Title: WARS1 Tryptophan--tRNA ligase, cytoplasmic in Sus scrofa [K9IVV5]

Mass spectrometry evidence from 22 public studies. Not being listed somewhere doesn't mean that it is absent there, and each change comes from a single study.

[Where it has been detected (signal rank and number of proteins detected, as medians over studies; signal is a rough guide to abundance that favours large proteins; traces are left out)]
• endometrium [no. 170 of 5100 (1 study)]
• IPEC-J2 cells [no. 190 of 2000 (1 study)]
• pancreas [no. 480 of 6500 (2 studies, 420 to 550)]
• IPEC-J2 cells (Sus scrofa with Salmonella enterica) [no. 280 of 2100 (1 study)]
• cerebral cortex [no. 580 of 4600 (1 study)]
• caudate nucleus [no. 800 of 5100 (1 study)]
• lung lower lobe [no. 710 of 3200 (1 study)]
• anterior pituitary cells [no. 1000 of 6400 (1 study)]
• jejunum (Sus scrofa domesticus with Porcine epidemic diarrhea virus) [no. 460 of 1300 (1 study)]
• lung upper lobe [no. 740 of 2900 (1 study)]
• small intestine submucosa [no. 530 of 1300 (1 study)]
• jejunum [no. 590 of 1300 (1 study)]
• artery [no. 760 of 2100 (1 study)]
• lung [no. 1100 of 4200 (2 studies, 980 to 1200)]
• airway leukocytes [no. 840 of 2400 (1 study)]
• lung [no. 1200 of 4600 (1 study)]
• pancreatic ductal organoids [no. 1800 of 8300 (1 study)]
• fermented sausage (Sus scrofa with Lactococcus lactis) [no. 990 of 1900 (1 study)]
• kidney [no. 1400 of 3300 (1 study)]
• pituitary gland [no. 1900 of 6400 (1 study)]
• liver [no. 1900 of 5600 (1 study)]
• breast [no. 1400 of 2200 (1 study)]
• longissimus dorsi muscle [no. 2200 of 5100 (1 study)]
• skeletal muscle [no. 1700 of 3000 (1 study)]
• heart [no. 1600 of 2400 (1 study)]
• heart left ventricle [no. 1900 of 3500 (1 study)]